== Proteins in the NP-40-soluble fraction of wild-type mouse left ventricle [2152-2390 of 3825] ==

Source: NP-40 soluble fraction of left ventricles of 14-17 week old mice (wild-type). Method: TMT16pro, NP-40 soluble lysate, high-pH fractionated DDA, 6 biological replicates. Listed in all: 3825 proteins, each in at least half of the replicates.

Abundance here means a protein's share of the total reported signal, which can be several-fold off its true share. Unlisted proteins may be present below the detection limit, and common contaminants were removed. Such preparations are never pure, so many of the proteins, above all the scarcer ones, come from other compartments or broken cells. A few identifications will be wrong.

gene,protein,share (ppm),annotated in
Dtymk,Thymidylate kinase,31,
Uaca,Uveal autoantigen with coiled-coil domains and ankyrin repeats,31,nucleus and cytoplasm
Adprs,ADP-ribosylhydrolase ARH3,31,nucleus and cytoplasm
Cdipt,CDP-diacylglycerol--inositol 3-phosphatidyltransferase,31,endoplasmic reticulum and cell membrane
Rpia,Ribose-5-phosphate isomerase,31,
Rsu1,Ras suppressor protein 1,31,
Lima1,LIM domain and actin-binding protein 1,31,cytoplasm and cell junction
Mup20,Major urinary protein 20,31,secreted
Pitpnb,Phosphatidylinositol transfer protein beta isoform,31,Golgi and endoplasmic reticulum
Dctn2,Dynactin subunit 2,31,cytoplasm and cytoskeleton
Fcgrt,IgG receptor FcRn large subunit p51,31,cell membrane and endosome membrane
Clcn7,H(+)/Cl(-) exchange transporter 7,31,lysosome
Ddo,D-aspartate oxidase,31,peroxisome and cytoplasm
Dnajc8,DnaJ homolog subfamily C member 8,31,nucleus
Art1,GPI-linked NAD(P)(+)--arginine ADP-ribosyltransferase 1,31,sarcoplasmic reticulum membrane
Gfod1,Glucose-fructose oxidoreductase domain-containing protein 1,31,secreted
Tcap,Telethonin,30,cytoplasm and myofibril
Srgap2,SLIT-ROBO Rho GTPase-activating protein 2,30,cell membrane and cell projection
Tmed7,Transmembrane p24-trafficking protein 7,30,
Prrc2a,Protein PRRC2A,30,cytoplasm and nucleus
Rnf213,E3 ubiquitin-protein ligase RNF213,30,cytoplasm and cytosol
Ndufa13,NADH dehydrogenase [ubiquinone] 1 alpha subcomplex subunit 13,30,mitochondrion and nucleus
Trim32,E3 ubiquitin-protein ligase TRIM32,30,cytoplasm
Prune2,Protein prune homolog 2,30,cytoplasm
Htra2,"Serine protease HTRA2, mitochondrial",30,mitochondrion
Styxl2,Serine/threonine/tyrosine-interacting-like protein 2,30,cytoplasm and myofibril
Cox6b1,Cytochrome c oxidase subunit 6B1,30,mitochondrion
Sec63,Translocation protein SEC63 homolog,30,endoplasmic reticulum
Dars2,"Aspartate--tRNA ligase, mitochondrial",30,mitochondrion
Rasa1,RAS p21 protein activator 1,30,
Gstm7,Glutathione S-transferase Mu 7,30,cytoplasm
Vps16,Vacuolar protein sorting-associated protein 16 homolog,30,late endosome membrane and lysosome
Cpn2,Carboxypeptidase N subunit 2,30,secreted
Larp7,La-related protein 7,30,nucleus and nucleoplasm
Trappc9,Trafficking protein particle complex subunit 9,30,Golgi and endoplasmic reticulum
Sf3a1,Splicing factor 3A subunit 1,30,nucleus
Yes1,Tyrosine-protein kinase Yes,30,cell membrane and cytoplasm
Clptm1,Putative lipid scramblase CLPTM1,30,membrane
Yme1l1,ATP-dependent zinc metalloprotease YME1L1,30,mitochondrion
Clint1,Clathrin interactor 1,30,cytoplasm and perinuclear region
Mrpl38,Large ribosomal subunit protein mL38,30,mitochondrion
Manba,Beta-mannosidase,29,lysosome
Tor1aip1,Torsin-1A-interacting protein 1,29,nucleus
Rpl18,Large ribosomal subunit protein eL18,29,cytoplasm and cytosol
Vps4b,Vacuolar protein sorting-associated protein 4B,29,late endosome membrane
Tnnc1,"Troponin C, slow skeletal and cardiac muscles",29,
Exosc9,Exosome complex component RRP45,29,cytoplasm and nucleus
Surf4,Surfeit locus protein 4,29,endoplasmic reticulum and Golgi
Tprg1l,Tumor protein p63-regulated gene 1-like protein,29,cytoplasmic vesicle and secretory vesicle
Carnmt1,Carnosine N-methyltransferase,29,cytoplasm and cytosol
Snrnp200,U5 small nuclear ribonucleoprotein 200 kDa helicase,29,nucleus
Atp2b2,Plasma membrane calcium-transporting ATPase 2,29,cell membrane and apical cell membrane
Rps12,Small ribosomal subunit protein eS12,29,nucleus and nucleolus
Vps41,Vacuolar protein sorting-associated protein 41 homolog,29,endosome membrane and late endosome membrane
Tsc2,Tuberin,29,lysosome and cytoplasm
Czib,CXXC motif containing zinc binding protein,29,
Calu,Calumenin,29,endoplasmic reticulum and Golgi
Hbb-b1,Hemoglobin subunit beta-1,29,
Pir,Pirin,29,nucleus and cytoplasm
Snx1,Sorting nexin-1,29,endosome membrane and Golgi
mt-Nd2,NADH-ubiquinone oxidoreductase chain 2,29,mitochondrion
Rabgap1,Rab GTPase-activating protein 1,29,cytoplasm and cytosol
Ftl1,Ferritin light chain 1,29,cytoplasm and cytoplasmic vesicle
Rab5b,Ras-related protein Rab-5B,29,cell membrane and early endosome membrane
P01630,Ig kappa chain V-II region 7S34.1,29,
Nop56,Nucleolar protein 56,29,nucleus and nucleolus
Srrm2,Serine/arginine repetitive matrix protein 2,29,nucleus
Supt16h,FACT complex subunit SPT16,29,nucleus and chromosome
Fam98a,Protein FAM98A,29,
Cyrib,CYFIP-related Rac1 interactor B,29,membrane and mitochondrion
Slc30a9,"Proton-coupled zinc antiporter SLC30A9, mitochondrial",29,mitochondrion and nucleus
Smarca5,SWI/SNF-related matrix-associated actin-dependent regulator of chromatin subfamily A member 5,29,nucleus and chromosome
Myh14,Myosin-14,29,
Hectd3,E3 ubiquitin-protein ligase HECTD3,29,cytoplasm and perinuclear region
Atpaf2,ATP synthase mitochondrial F1 complex assembly factor 2,29,mitochondrion
Tpd52,Tumor protein D52,29,
Mapk12,Mitogen-activated protein kinase 12,28,cytoplasm and nucleus
Rbm39,RNA-binding protein 39,28,nucleus
Kif3b,Kinesin-like protein KIF3B,28,cytoplasm and cytoskeleton
Mrps28,Small ribosomal subunit protein bS1m,28,mitochondrion
Mfn2,Mitofusin-2,28,mitochondrion
Wdr26,WD repeat-containing protein 26,28,cytoplasm and nucleus
Lmnb2,Lamin-B2,28,nucleus
Sncg,Gamma-synuclein,28,cytoplasm and perinuclear region
Ctnna3,Catenin alpha-3,28,cytoplasm and cytoskeleton
Map3k20,Mitogen-activated protein kinase kinase kinase 20,28,cytoplasm and nucleus
Pik3ca,"Phosphatidylinositol 4,5-bisphosphate 3-kinase catalytic subunit alpha isoform",28,
Ubtf,Nucleolar transcription factor 1,28,nucleus and nucleolus
Tubb3,Tubulin beta-3 chain,28,cytoplasm and cytoskeleton
Ctsf,Cathepsin F,28,lysosome
Chid1,Chitinase domain-containing protein 1,28,secreted and lysosome
Guk1,Guanylate kinase,28,photoreceptor inner segment and cytoplasm
Mrpl40,Large ribosomal subunit protein mL40,28,mitochondrion
Get4,Golgi to ER traffic protein 4 homolog,28,cytoplasm and cytosol
Trim25,E3 ubiquitin/ISG15 ligase TRIM25,28,cytoplasm and stress granule
Rprd1b,Regulation of nuclear pre-mRNA domain-containing protein 1B,28,nucleus
Tanc1,Protein TANC1,28,postsynaptic density
Usp19,Ubiquitin carboxyl-terminal hydrolase 19,28,endoplasmic reticulum
Niban1,Protein Niban 1,28,cytoplasm and membrane
Abcc4,ATP-binding cassette sub-family C member 4,28,basolateral cell membrane and apical cell membrane
Strn,Striatin,28,cytoplasm and membrane
Abi3bp,ABI family member 3-binding protein,28,
Pyurf,"Protein preY, mitochondrial",28,mitochondrion
Pgm2,Phosphopentomutase,28,cytoplasm and cytosol
Dbi,Acyl-CoA-binding protein,28,endoplasmic reticulum and Golgi
Entpd2,Ectonucleoside triphosphate diphosphohydrolase 2,28,cell membrane
Endog,"Endonuclease G, mitochondrial",28,mitochondrion
Seh1l,Nucleoporin SEH1,28,chromosome and centromere
Nit2,Omega-amidase NIT2,27,cytoplasm
Pnpla2,Patatin-like phospholipase domain-containing protein 2,27,lipid droplet and cell membrane
Ptbp3,Polypyrimidine tract-binding protein 3,27,
Mrpl15,Large ribosomal subunit protein uL15m,27,mitochondrion
Sntb2,Beta-2-syntrophin,27,membrane and cytoplasmic vesicle
Mrps14,Small ribosomal subunit protein uS14m,27,mitochondrion
Arfgef2,Brefeldin A-inhibited guanine nucleotide-exchange protein 2,27,cytoplasm and membrane
Acin1,Apoptotic chromatin condensation inducer in the nucleus,27,nucleus and nucleoplasm
Mrps7,Small ribosomal subunit protein uS7m,27,mitochondrion
Ppia,Peptidyl-prolyl cis-trans isomerase A,27,cytoplasm and secreted
Fkbp15,FK506-binding protein 15,27,cytoplasm and cell projection
Pnkp,Bifunctional polynucleotide phosphatase/kinase,27,nucleus
Hdac1,Histone deacetylase 1,27,nucleus
Lyz2,Lysozyme C-2,27,secreted
Gpx1,Glutathione peroxidase 1,27,cytoplasm and mitochondrion
Vps33b,Vacuolar protein sorting-associated protein 33B,27,late endosome membrane and lysosome
Ano10,Anoctamin-10,27,cell membrane
Hnrnpll,Heterogeneous nuclear ribonucleoprotein L-like,27,
Tm9sf4,Transmembrane 9 superfamily member 4,27,membrane and Golgi
Fsd2,Fibronectin type III and SPRY domain-containing protein 2,27,nucleus and sarcoplasmic reticulum
Rps29,Small ribosomal subunit protein uS14,27,cytoplasm and cytosol
Xrcc5,X-ray repair cross-complementing protein 5,27,nucleus and nucleolus
Rbck1,RanBP-type and C3HC4-type zinc finger-containing protein 1,27,
Chm,Rab proteins geranylgeranyltransferase component A 1,27,cytoplasm and cytosol
Ap3d1,AP-3 complex subunit delta-1,27,cytoplasm and Golgi
Fkbp8,Peptidyl-prolyl cis-trans isomerase FKBP8,27,mitochondrion
Pck2,"Phosphoenolpyruvate carboxykinase [GTP], mitochondrial",27,mitochondrion
Prkcsh,Glucosidase 2 subunit beta,26,endoplasmic reticulum
Arhgef7,Rho guanine nucleotide exchange factor 7,26,cell junction and focal adhesion
Hectd4,HECT domain E3 ubiquitin protein ligase 4,26,
Stau2,Double-stranded RNA-binding protein Staufen homolog 2,26,cytoplasm and nucleus
Nit1,Deaminated glutathione amidase,26,mitochondrion and cytoplasm
Itga2b,Integrin alpha-IIb,26,membrane
Efhd2,EF-hand domain-containing protein D2,26,membrane raft
Cds2,Phosphatidate cytidylyltransferase 2,26,endoplasmic reticulum
Usp24,Ubiquitin carboxyl-terminal hydrolase 24,26,
Tmx3,Protein disulfide-isomerase TMX3,26,endoplasmic reticulum
Dnajc2,DnaJ homolog subfamily C member 2,26,nucleus and cytoplasm
Hspbp1,Hsp70-binding protein 1,26,
Cbx5,Chromobox protein homolog 5,26,nucleus and chromosome
Slc27a4,Long-chain fatty acid transport protein 4,26,endoplasmic reticulum
Rufy3,Protein RUFY3,26,cytoplasm and endomembrane system
Dhx30,ATP-dependent RNA helicase DHX30,26,cytoplasm and mitochondrion
Tmx4,Thioredoxin-related transmembrane protein 4,26,nucleus and endoplasmic reticulum
Arih2,E3 ubiquitin-protein ligase ARIH2,26,nucleus and cytoplasm
Ctbp2,C-terminal-binding protein 2,26,nucleus and synapse
Xpo7,Exportin-7,26,cytoplasm and nucleus
Exoc2,Exocyst complex component 2,26,midbody and midbody ring
Atp2c1,Calcium-transporting ATPase type 2C member 1,26,Golgi
Mrps26,Small ribosomal subunit protein mS26,26,mitochondrion
Nup160,Nuclear pore complex protein Nup160,26,nucleus and nuclear pore complex
C2cd5,C2 domain-containing protein 5,26,cytoplasmic vesicle membrane and cytoplasm
Mospd1,Motile sperm domain-containing protein 1,26,endoplasmic reticulum and Golgi
Vps4a,Vacuolar protein sorting-associated protein 4A,26,late endosome membrane and midbody
C1qtnf9,Complement C1q and tumor necrosis factor-related protein 9,26,secreted
Kcnj11,ATP-sensitive inward rectifier potassium channel 11,26,membrane
Cog7,Conserved oligomeric Golgi complex subunit 7,26,Golgi
Marcks,Myristoylated alanine-rich C-kinase substrate,26,cell membrane and cytoplasm
F13b,Coagulation factor XIII B chain,26,secreted
Pex1,Peroxisomal ATPase PEX1,26,cytoplasm and cytosol
Aspn,Asporin,26,secreted and extracellular space
Nup155,Nuclear pore complex protein Nup155,26,nucleus and nuclear pore complex
Tns2,Tensin-2,26,cell junction and focal adhesion
Lmcd1,LIM and cysteine-rich domains protein 1,26,cytoplasm and nucleus
Rbbp7,Histone-binding protein RBBP7,25,nucleus
Uap1l1,UDP-N-acetylhexosamine pyrophosphorylase-like protein 1,25,
Gosr1,Golgi SNAP receptor complex member 1,25,Golgi
Xrcc6,X-ray repair cross-complementing protein 6,25,nucleus and chromosome
Ewsr1,RNA-binding protein EWS,25,nucleus and cytoplasm
Lrrc47,Leucine-rich repeat-containing protein 47,25,
Echdc3,"Enoyl-CoA hydratase domain-containing protein 3, mitochondrial",25,mitochondrion
Ppm1j,Protein phosphatase 1J,25,
Mettl7a2,Methyltransferase-like 7A2,25,
Nup205,Nucleoporin 205,25,
Nck1,SH2/SH3 adapter protein Nck1,25,cytoplasm and endoplasmic reticulum
Acyp2,Acylphosphatase-2,25,
Eipr1,EARP and GARP complex-interacting protein 1,25,Golgi
Kank2,KN motif and ankyrin repeat domain-containing protein 2,25,cytoplasm and mitochondrion
Pde12,"2',5'-phosphodiesterase 12",25,mitochondrion
Cd93,Complement component C1q receptor,25,cell membrane
Rptor,Regulatory-associated protein of mTOR,25,cytoplasm and lysosome
Mtmr6,"Phosphatidylinositol-3,5-bisphosphate 3-phosphatase MTMR6",25,cytoplasm and endoplasmic reticulum
Aarsd1,Alanyl-tRNA editing protein Aarsd1,25,cytoplasm
2310061I04Rik,RIKEN cDNA 2310061I04 gene,25,
Slc25a46,Mitochondrial outer membrane protein SLC25A46,25,mitochondrion
Lpgat1,Acyl-CoA:lysophosphatidylglycerol acyltransferase 1,25,endoplasmic reticulum
Smarca2,SWI/SNF-related matrix-associated actin-dependent regulator of chromatin subfamily A member 2,25,nucleus
Ncln,BOS complex subunit NCLN,25,endoplasmic reticulum
Dnajc5,DnaJ homolog subfamily C member 5,25,cytoplasm and cytosol
Cdk5rap3,CDK5 regulatory subunit-associated protein 3,25,endoplasmic reticulum and cytoplasm
Serpina3m,Serine protease inhibitor A3M,25,secreted
Cpb2,Carboxypeptidase B2,25,secreted
Serpina10,Protein Z-dependent protease inhibitor,25,secreted
Fhl3,Four and a half LIM domains protein 3,25,nucleus and cytoplasm
Itga1,Integrin alpha-1,25,membrane
Gbp3,Guanylate-binding protein 3,24,cytoplasm and perinuclear region
C8g,Complement component C8 gamma chain,24,secreted and target cell membrane
Tmpo,"Lamina-associated polypeptide 2, isoforms alpha/zeta",24,nucleus and chromosome
Unc45a,Protein unc-45 homolog A,24,cytoplasm and perinuclear region
Atg9a,Autophagy-related protein 9A,24,preautophagosomal structure membrane and cytoplasmic vesicle
Cmtm4,CKLF-like MARVEL transmembrane domain-containing protein 4,24,membrane
Atp5f1d,"ATP synthase F(1) complex subunit delta, mitochondrial",24,mitochondrion
Rpa1,Replication protein A 70 kDa DNA-binding subunit,24,nucleus and pml body
Jmy,Junction-mediating and -regulatory protein,24,nucleus and cytoplasmic vesicle
Trmu,Mitochondrial tRNA-specific 2-thiouridylase 1,24,mitochondrion
Gbp7,Guanylate-binding protein 7,24,cytoplasmic vesicle membrane
Ndufc2,NADH dehydrogenase [ubiquinone] 1 subunit C2,24,mitochondrion
Ighv1-62-2,Immunoglobulin heavy variable 1-62-2,24,
Ttc19,"Tetratricopeptide repeat protein 19, mitochondrial",24,mitochondrion
Polg,DNA polymerase subunit gamma-1,24,mitochondrion
Glyr1,Cytokine-like nuclear factor N-PAC,24,nucleus and chromosome
Cd5l,CD5 antigen-like,24,secreted and cytoplasm
Lsm14a,Protein LSM14 homolog A,24,cytoplasm and p-body
Dip2b,Disco-interacting protein 2 homolog B,24,cell projection and dendrite
Gaa,Lysosomal alpha-glucosidase,24,lysosome
Hook1,Protein Hook homolog 1,24,cytoplasm and cytoskeleton
Col12a1,Collagen alpha-1(XII) chain,24,secreted and extracellular space
Zc3hav1,Zinc finger CCCH-type antiviral protein 1,24,cytoplasm and nucleus
Abhd12,Lysophosphatidylserine lipase ABHD12,24,endoplasmic reticulum and mitochondrion
Ypel5,Protein yippee-like 5,24,nucleus and cytoplasm
Eps15,Epidermal growth factor receptor substrate 15,24,cytoplasm and cell membrane
Phgdh,D-3-phosphoglycerate dehydrogenase,24,
Exoc5,Exocyst complex component 5,24,cytoplasm and midbody
Ankzf1,tRNA endonuclease ANKZF1,24,cytoplasm
Ogfr,Opioid growth factor receptor,24,cytoplasm and nucleus
Sntb1,Beta-1-syntrophin,24,cell membrane and sarcolemma
Prorp,Mitochondrial ribonuclease P catalytic subunit,24,mitochondrion
Sel1l,Protein sel-1 homolog 1,24,endoplasmic reticulum
Ccdc8,Coiled-coil domain-containing protein 8 homolog,24,cytoplasm and cytoskeleton
Lipt1,"Lipoyl amidotransferase LIPT1, mitochondrial",24,mitochondrion
Tmem106b,Transmembrane protein 106B,24,late endosome membrane and lysosome